fadE17_1 – Acyl-CoA dehydrogenase FadE17_1 in Mycobacterium marinum

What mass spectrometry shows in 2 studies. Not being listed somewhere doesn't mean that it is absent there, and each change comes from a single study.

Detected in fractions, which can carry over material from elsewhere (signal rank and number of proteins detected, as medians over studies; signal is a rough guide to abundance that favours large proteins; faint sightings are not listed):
cultured cells, culture medium  no. 400 of 1800 (1 study)
cultured cells, cell surface  no. 370 of 1500 (1 study)

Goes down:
pecA deletion vs wild type [surface-associated protein fraction (Genapol X-080 extract) of Mycobacterium marinum cultures]: 2.3x (n=3)
pecA/pecB/pecC triple frameshift mutant vs wild type [surface-associated protein fraction (Genapol X-080 extract) of Mycobacterium marinum cultures]: 2.4x (n=3)